# IRS4 Increased rDNA silencing protein 4, Saccharomyces cerevisiae

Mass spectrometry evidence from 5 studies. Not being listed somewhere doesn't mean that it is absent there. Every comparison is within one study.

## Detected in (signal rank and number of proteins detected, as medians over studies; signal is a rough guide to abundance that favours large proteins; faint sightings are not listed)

cultured cells; rank 2500 of 3600 (2 studies, 2300 to 2700)

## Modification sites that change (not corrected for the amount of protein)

S168 phosphorylation (P36115): Saccharomyces cerevisiae wild-type cells grown in synthetic dextrose complete medium | nitrogen starvation vs exponential growth, wild type | 2.1× lower (n=6)
S195 phosphorylation (P36115): Saccharomyces cerevisiae BY4741 cells | starvation vs exponential growth | 2.1× lower (n=2)
S198 phosphorylation (P36115): Saccharomyces cerevisiae cells grown in synthetic dextrose complete medium | rapamycin for 1 h vs untreated, in npr1 deletion cells | 1.5× higher (n=3)
S198 phosphorylation (P36115): Saccharomyces cerevisiae BY4741 cells | starvation vs exponential growth | 3× lower (n=2)
S359 phosphorylation (P36115): Saccharomyces cerevisiae BY4741 cells | starvation vs exponential growth | 3.2× lower (n=2)
S4 phosphorylation (P36115): Saccharomyces cerevisiae wild-type cells grown in synthetic dextrose complete medium | nitrogen starvation vs exponential growth, wild type | 1.9× higher (n=6)
T362 phosphorylation (P36115): Saccharomyces cerevisiae wild-type cells grown in synthetic dextrose complete medium | nitrogen starvation vs exponential growth, wild type | 1.7× lower (n=6)